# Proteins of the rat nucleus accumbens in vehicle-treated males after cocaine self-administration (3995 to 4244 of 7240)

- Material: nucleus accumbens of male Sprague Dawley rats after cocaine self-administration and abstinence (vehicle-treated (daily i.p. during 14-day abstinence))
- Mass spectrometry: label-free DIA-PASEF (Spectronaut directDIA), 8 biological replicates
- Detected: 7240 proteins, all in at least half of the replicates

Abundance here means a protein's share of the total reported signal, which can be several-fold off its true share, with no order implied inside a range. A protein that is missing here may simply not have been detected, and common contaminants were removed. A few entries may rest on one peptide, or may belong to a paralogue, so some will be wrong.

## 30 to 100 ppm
Angio-associated, migratory cell protein (Aamp) [G3V7V2]; ATP binding cassette subfamily A member 8 (Abca8) [D3ZAE9]; ABC-type oligopeptide transporter ABCB9 (Abcb9) [Q9QYJ4]; Medium-chain specific acyl-CoA dehydrogenase, mitochondrial (Acadm) [P08503]; AFG3 (ATPase family gene 3)-like 1 (Afg3l1) [A0A8I5ZQ14]; Protein argonaute-2 (Ago2) [A0A8I5ZN55]; 1-acylglycerol-3-phosphate O-acyltransferase 5 (Agpat5) [G3V965]; Cytosolic carboxypeptidase 1 (Agtpbp1) [G3V8G1].
AHNAK nucleoprotein (Ahnak2) [A0A8I6AAE1]; Aminoacyl tRNA synthetase complex-interacting multifunctional protein 1 (Aimp1) [Q4G079]; Rho/Rac guanine nucleotide exchange factor 18 (Arhgef18) [A0A8I5ZLL3]; Arpin (Arpin) [D4A1B2]; Arylsulfatase A (Arsa) [Q32KK2]; ArfGAP with SH3 domain, ankyrin repeat and PH domain 2 (Asap2) [A0A8I6GLF1]; ASPSCR1 tether for SLC2A4, UBX domain containing (Aspscr1) [A0A8I6A665]; Autophagy related 2A (Atg2a) [A0A8I6A310].
Copper transport protein ATOX1 (Atox1) [Q9WUC4]; Phospholipid-transporting ATPase (Atp8a2) [A0A8I5ZQP3]; ATP synthase mitochondrial F1 complex assembly factor 2 (Atpaf2) [A0A8I6A7S3]; Beta-secretase 1 (Bace1) [P56819]; Mitochondrial fission regulator 2 (Bclaf1) [A0A8I5Y6Z0]; Bridging integrator 2 (Bin2) [Q68FR2]; Bone morphogenetic protein 10 (Bmp10) [Q4AEG6]; BMP-2 inducible kinase (Bmp2k) [A0A8I5ZTX4].
BMP/retinoic acid-inducible neural-specific protein 1 (Brinp1) [G3V6Q9]; Transcription factor BTF3 (Btf3) [F7EZE5]; Carbonic anhydrase 14 (Car14) [A0A8I6A8W4]; Caspase-3 (Casp3) [P55213]; Calpastatin (Cast) [P27321]; Cerebellin-1 (Cbln1) [P63182]; Mitochondrial potassium channel (Ccdc51) [Q5PPN7]; Coiled-coil domain-containing protein 90B, mitochondrial (Ccdc90b) [Q4V897].
ADP-ribosyl cyclase/cyclic ADP-ribose hydrolase 1 (Cd38) [Q64244]; Hsp90 co-chaperone Cdc37-like 1 (Cdc37l1) [Q5XIC3]; Cell division cycle 5-like protein (Cdc5l) [O08837]; CUGBP, Elav-like family member 6 (Celf6) [A0A8I5ZT14]; Complement factor properdin (Cfp) [A6JZQ8]; Putative glutathione-specific gamma-glutamylcyclotransferase 2 (Chac2) [Q641Z5]; Rab proteins geranylgeranyltransferase component A (Chm) [G3V607]; Cysteine and histidine-rich domain-containing protein 1 (Chordc1) [D4A4T9].
Neuronal acetylcholine receptor subunit alpha-6 (Chrna6) [P43143]; Claudin 10 (Cldn10) [G3V7A9]; Calmin (Clmn) [A0A8I5ZQ75]; Calsyntenin-3 (Clstn3) [A0A8I5Y929]; CCHC-type zinc finger nucleic acid binding protein (Cnbp) [P62634]; CCR4-NOT transcription complex, subunit 3 (Cnot3) [D3ZUV9]; Cannabinoid receptor 1 (Cnr1) [P20272]; Cordon-bleu WH2 repeat protein-like 1 (Cobll1) [A0A8I5ZL13].
Collagen type XV alpha 1 chain (Col15a1) [A0A0G2JV12]; Coatomer subunit epsilon (Cope) [A0A8I6A9R8]; Atypical kinase COQ8B, mitochondrial (Coq8b) [Q6AY19]; Coronin (Coro2a) [A0A0G2QC56]; Complexin-1 (Cplx1) [P63041]; Crk-like protein (Crkl) [Q5U2U2]; Alpha-crystallin B chain (Cryab) [P23928]; Casein kinase I isoform delta (Csnk1d) [Q06486].
Pre-mRNA-splicing factor CWC22 homolog (Cwc22) [A0A8I6AJM5]; Cystin 1 (Cys1) [D3ZCZ3]; Diacylglycerol lipase-alpha (Dagla) [Q5YLM1]; non-specific serine/threonine protein kinase (Dapk1) [A0A0G2K5V8]; DDB1 and CUL4 associated factor 1 (Dcaf1) [A0A0G2KAM8]; RNA helicase (Ddx6) [D3ZD73]; Peroxisomal 2,4-dienoyl-CoA reductase [(3E)-enoyl-CoA-producing] (Decr2) [Q9Z2M4]; Direct IAP-binding protein with low pI (Diablol1) [D4A7Z5].
DIS3 homolog, exosome endoribonuclease and 3'-5' exoribonuclease (Dis3) [F7EPZ4]; DLG associated protein 1 (Dlgap1) [A0A0G2K6T7]; DnaJ homolog subfamily C member 2 (Dnajc2) [Q7TQ20]; Dynein light chain (Dnal4) [Q5PPH7]; Dedicator of cytokinesis 10 (Dock10) [A0A8I6G204]; dipeptidyl-peptidase IV (Dpp8) [D3ZHQ1]; E3 ubiquitin-protein ligase (Dtx3) [A0A0G2JYQ5]; Dual specificity protein phosphatase 15 (Dusp15) [B4F7B7].
Deoxyuridine 5'-triphosphate nucleotidohydrolase (Dut) [P70583]; Nondiscriminating glutamyl-tRNA synthetase EARS2, mitochondrial (Ears2) [M0RAI4]; Enhancer of mRNA-decapping protein 3 (Edc3) [F1M7Z1]; Elongation factor like GTPase 1 (Efl1) [D3ZXJ5]; EARP and GARP complex-interacting protein 1 (Eipr1) [Q5PPK9]; Extracellular leucine-rich repeat and fibronectin type III domain containing 2 (Elfn2) [D3ZH36]; Ig-like domain-containing protein (ENSRNOG00000064086) [A0A8I6AQ74]; Pyruvate kinase (ENSRNOG00000068788) [A0A8I6A7K2].
Transcription and mRNA export factor ENY2 (Eny2) [A0A8I5ZLL7]; Endoplasmic reticulum lectin (Erlec1) [D3ZF97]; Ecotropic viral integration site 5-like (Evi5l) [A0A0G2K1A4]; Ribosomal RNA-processing protein 40 (Exosc3) [D3ZT51]; Protein FAM3C (Fam3c) [Q810F4]; Protein FAM98A (Fam98a) [Q5FWT1]; Phenylalanine--tRNA ligase alpha subunit (Farsa) [Q505J8]; F-box protein 42 (Fbxo42) [D4AE47].
Fibroblast growth factor 2 (Fgf2) [P13109]; Four and a half LIM domains protein 2 (Fhl2) [O35115]; peptidylprolyl isomerase (Fkbp5) [A0A8I5ZX46]; Fibronectin (Fn1) [A0A8I6A5M1]; Focadhesin (Focad) [A0A8I6AQM8]; Forkhead box protein O1 (Foxo1) [G3V7R4]; FRY like transcription coactivator (Fryl) [A0A8I5ZTH4]; Gamma-aminobutyric acid receptor-associated protein-like 1 (Gabarapl1) [Q0VGK0].
Glutamine amidotransferase-like class 1 domain-containing protein 1 (Gatd1) [M0R4Z8]; Guided entry of tail-anchored proteins factor 4 (Get4) [A0A8I6A965]; Beta-galactosidase (Glb1) [A0A8I6G4Z3]; Guanine nucleotide-binding protein subunit alpha-12 (Gna12) [Q63210]; Glucosamine-6-phosphate isomerase (Gnpda2) [B5DEZ6]; Golgi associated PDZ and coiled-coil motif containing (Gopc) [A0A8J8YNI6]; GPN-loop GTPase (Gpn1) [A0A8I6ADU4]; Probable G-protein coupled receptor 149 (Gpr149) [Q924Y8].
Glutamate receptor (Grin3b) [A0A8I5YBD4]; G-rich RNA sequence binding factor 1 (Grsf1) [A0A0G2JTY6]; General transcription factor 3C polypeptide 1 (Gtf3c1) [Q63505]; General transcription factor IIIC subunit 5 (Gtf3c5) [A1L1K6]; Huntingtin-associated protein 1 (Hap1) [A0A0G2K342]; Histone deacetylase (Hdac5) [A0A8I5XW09]; High mobility group nucleosome-binding domain-containing protein 3 (Hmgn3) [Q66H40]; Heterogeneous nuclear ribonucleoprotein H2 (Hnrnph2) [Q6AY09].
Insulin-degrading enzyme (Ide) [P35559]; Immunoglobulin superfamily containing leucine-rich repeat 2 (Islr2) [M0R4G0]; Integrin alpha FG-GAP repeat containing 1 (Itfg1) [A6KDC8]; Integrin subunit beta 1 binding protein 1 (Itgb1bp1) [A6HAV6]; Integral membrane protein 2B (Itm2b) [Q5XIE8]; Potassium channel tetramerization domain containing 4 (Kctd4) [D3ZXL9]; Kinesin-like protein KIF21B (Kif21b) [F1M5N7]; Importin subunit alpha (Kpna6) [A0A0G2JZS1].
KxDL motif-containing protein 1 (Kxd1) [A0A8I6G5G7]; Laminin subunit alpha 1 (Lama1) [D4A409]; Lysosome-associated membrane glycoprotein 2 (Lamp2) [P17046]; Ragulator complex protein LAMTOR3 (Lamtor3) [Q5U204]; LETM1 domain containing 1 (Letmd1) [G3V996]; LHFPL tetraspan subfamily member 4 protein (Lhfpl4) [Q7TSY2]; Lemur tyrosine kinase 3 (Lmtk3) [F1LSB5]; Lysophospholipid acyltransferase 5 (Lpcat3) [Q5FVN0].
Leucine-rich repeat-containing protein 14 (Lrrc14) [Q569B5]; Leucine-rich repeat-containing protein 4 (Lrrc4) [Q45R42]; Leucine-rich repeat transmembrane neuronal protein 2 (Lrrtm2) [D4A7P2]; LYR motif-containing protein 1 (Lyrm1) [B2RYU8]; LysM and putative peptidoglycan-binding domain-containing protein 2 (Lysmd2) [A0A8J8XSR6]; Microtubule-associated serine/threonine-protein kinase 1 (Mast1) [Q810W7]; Mediator of RNA polymerase II transcription subunit 24 (Med24) [Q4V8B3]; Multiple EGF-like domains 10 (Megf10) [F1MAP4].
Methyltransferase like 15 (Mettl15) [F7F172]; Metabolism of cobalamin associated B (Mmab) [M0R959]; Methylmalonyl-CoA mutase, mitochondrial (Mmut) [A0A8I6A0B2]; Large ribosomal subunit protein uL23m (Mrpl23) [Q63750]; Large ribosomal subunit protein uL3m (Mrpl3) [G3V7P3]; Mitochondrial ribosomal protein L39 (Mrpl39) [M0R6J0]; Large ribosomal subunit protein uL4m (Mrpl4) [D4A131]; Large ribosomal subunit protein mL49 (Mrpl49) [A0A8I6AG94].
Small ribosomal subunit protein uS15m (Mrps15) [Q5XI37]; RNA-binding protein Musashi homolog 1 (Msi1) [Q8K3P4]; Metallothionein-3 (Mt3) [P37361]; Unconventional myosin-Ic (Myo1c) [Q63355]; Nucleus accumbens-associated protein 2 (Nacc2) [Q562B4]; NEDD4 family-interacting protein 1 (Ndfip1) [Q5U2S1]; Protein arginine methyltransferase NDUFAF7, mitochondrial (Ndufaf7) [Q5XI79]; 60S ribosomal export protein NMD3 (Nmd3) [F6PUQ7].
Neuronal cell adhesion molecule (Nrcam) [A0A1W2Q6M6]; Neuritin (Nrn1) [O08957]; Protein C1orf43 homolog (Ns5atp4) [Q5XII8]; tRNA (cytosine(34)-C(5))-methyltransferase (Nsun2) [A0A0G2JUK0]; N-terminal Xaa-Pro-Lys N-methyltransferase 1 (Ntmt1) [Q5BJX0]; Cytosolic Fe-S cluster assembly factor NUBP1 (Nubp1) [Q5I0L4]; Neuronal tyrosine-phosphorylated phosphoinositide-3-kinase adaptor 2 (Nyap2) [A0A8I5ZZ68]; Noelin-3 (Olfm3) [P63057].
Oxysterol-binding protein (Osbpl3) [A0A8I5ZPL4]; Osteoclast-stimulating factor 1 (Ostf1) [Q6P686]; P2Y purinoceptor 12 (P2ry12) [Q9EPX4]; RRM domain-containing protein (Pabpc1l2b) [A0A8I5ZSJ2]; Protocadherin 19 (Pcdh19) [A0A0G2K8I5]; 3',5'-cyclic-AMP phosphodiesterase 4A (Pde4a) [P54748]; Peptide deformylase (Pdf) [F1LVY9]; PDZ and LIM domain protein 3 (Pdlim3) [A0A0G2JSM3].
Peroxisomal membrane protein PEX14 (Pex14) [Q642G4]; GPI inositol-deacylase (Pgap1) [Q765A7]; Pyroglutamyl-peptidase 1 (Pgpep1) [Q76IC5]; PRKCA-binding protein (Pick1) [Q9EP80]; RING-type E3 ubiquitin transferase (Pja1) [A0A8I6AEG5]; Phospholipid scramblase 3 (Plscr3) [Q6QBQ4]; RNA polymerase II subunit C (Polr2c) [Q5EB90]; Inorganic pyrophosphatase (Ppa1) [A0A8I5ZKJ2].
Protein phosphatase 4, regulatory subunit 4 (Ppp4r4) [A0A8I5ZPK8]; Serine/threonine-protein kinase PRP4 homolog (Prp4k) [Q5RKH1]; Proline-rich protein 7 (Prr7) [P0C6T3]; Protein tyrosine phosphatase, mitochondrial 1 (Ptpmt1) [G3V7B6]; Receptor-type tyrosine-protein phosphatase-like N (Ptprn) [Q63259]; Ras-related protein Rab-15 (Rab15) [P35289]; RAN binding protein 10 (Ranbp10) [D3Z7Z5]; Ras-related protein Rap-2 (Rap2c) [D3ZK56].
Serine hydrolase RBBP9 (Rbbp9) [O88350]; Ribokinase (Rbks) [A0A8I6G4T5]; Protein RER1 (Rer1) [Q498C8]; Regulator of G-protein signaling 9 (Rgs9) [P49805]; E3 ubiquitin-protein ligase RNF170 (Rnf170) [A0A8I5Y6F4]; RNA-binding protein with serine-rich domain 1 (Rnps1) [Q6AYK1]; Ribulose-phosphate 3-epimerase (Rpe) [A0A0G2JW38]; Large ribosomal subunit protein uL16 (Rpl10) [Q6PDV7].
Regulation of nuclear pre-mRNA domain-containing protein (Rprd1a) [D4AAU4]; Ribosomal protein S6 kinase (Rps6ka4) [D3ZSB7]; Ras-related GTP-binding protein (RragB) [A0A8L2QXU5]; Serine/Arginine-related protein 53 (Rsrc1) [Q5PPJ2]; Reticulon-4 receptor (Rtn4r) [Q99M75]; RUS family member 1 (Rusf1) [Q499P8]; RuvB-like helicase (Ruvbl1-ps1) [A0A0G2K0H9]; Sterile alpha motif domain containing 9 (Samd9) [A0A0G2JVW6].
Sec1 family domain-containing protein 1 (Scfd1) [Q62991]; Protein transport protein Sec61 subunit alpha isoform 1 (Sec61a1) [P61621]; Corticosteroid-binding globulin (Serpina6) [P31211]; Splicing factor 3b, subunit 2 (Sf3b2) [D3ZMS1]; Swi5-dependent recombination DNA repair protein 1 homolog (Sfr1) [A0A0H2UHK0]; SRA stem-loop interacting RNA binding protein (Slirp) [D4A4W6]; SLIT and NTRK-like family, member 2 (Slitrk2) [D3ZK41]; SAFB-like, transcription modulator (Sltm) [A0A0G2K904].
SWI/SNF-related matrix-associated actin-dependent regulator of chromatin subfamily B member 1 (Smarcb1) [A0A8I6AVW5]; Small integral membrane protein 20 (Smim20) [C0HLM6]; Small integral membrane protein 26 (Smim26) [D4ABV0]; Vacuolar-sorting protein SNF8 (Snf8) [Q5RK19]; Sorting nexin-30 (Snx30) [A0A0G2JUF2]; Sperm-associated antigen 7 (Spag7) [D3ZCG4]; Spermatogenesis associated 13 (Spata13) [A0A8I6ACW7]; Sperm antigen with calponin homology and coiled-coil domains 1 (Specc1) [A0A0G2K5D7].
Similar to testes development-related NYD-SP22 isoform 1 (Spmip6) [D4A9U1]; Signal recognition particle 14 kDa protein (Srp14) [A0A8I5Y6U5]; StAR-related lipid transfer domain containing 10 (Stard10) [A0A0G2KB11]; Syntaxin-8 (Stx8) [Q9Z2Q7]; Syntaxin binding protein 3 (Stxbp3) [Q99PV2]; TBC1 domain family, member 15 (Tbc1d15) [F7EZ89]; Teneurin transmembrane protein 1 (Tenm1) [A0A8I5Y571]; TIAM Rac1 associated GEF 1 (Tiam1) [A0A8I6AC12].
Calcium load-activated calcium channel (Tmco1) [Q5I0H4]; Transmembrane protein 237 (Tmem237) [A0A0G2K7G5]; Transmembrane protein 33 (Tmem33) [Q9Z142]; TSC22 domain family, member 2 (Tsc22d2) [A0A0G2K4L6]; Tubulin--tyrosine ligase (Ttl) [G3V8C8]; Tubulin gamma-1 chain (Tubg1) [P83888]; Thioredoxin, mitochondrial (Txn2) [P97615]; E2 ubiquitin-conjugating enzyme (Ube2e1) [F1M3L4].
Ubiquitin-conjugating enzyme E2 G1 (Ube2g1) [P62255]; Ubiquitin conjugation factor E4 A (Ube4a) [Q6P7A2]; Ubiquitin-like domain-containing CTD phosphatase 1 (Ublcp1) [Q5FWT7]; UTP--glucose-1-phosphate uridylyltransferase (Ugp2) [A0A8I6ANT4]; Valine--tRNA ligase, mitochondrial (Vars2) [Q6MG21]; Vacuolar protein sorting-associated protein 28 homolog (Vps28) [B5DEN9]; Vacuolar protein-sorting-associated protein 36 (Vps36) [P0C0A2]; Vacuolar protein sorting-associated protein 41 homolog (Vps41) [A0A8I5ZWM9].
WD repeat-containing protein 18 (Wdr18) [Q499N3]; WD repeat domain 20 (Wdr20) [A0A0G2K2B7]; WD repeat-containing protein 26 (Wdr26) [A0A8L2Q1C0]; WD repeat domain 41 (Wdr41) [A0A8I5ZYE1]; Xaa-Pro aminopeptidase 3 (Xpnpep3) [B5DEQ3]; YTH domain-containing family protein (Ythdf1) [A0A8I6AL56]; AN1-type zinc finger protein 2B (Zfand2b) [Q4KLG9]; AN1-type zinc finger protein 6 (Zfand6) [Q6DGF4].
Zinc-regulated GTPase metalloprotein activator 1 (Zng1) [Q99MB4]; Zyg-11 family member B, cell cycle regulator (Zyg11b) [F1M8P2].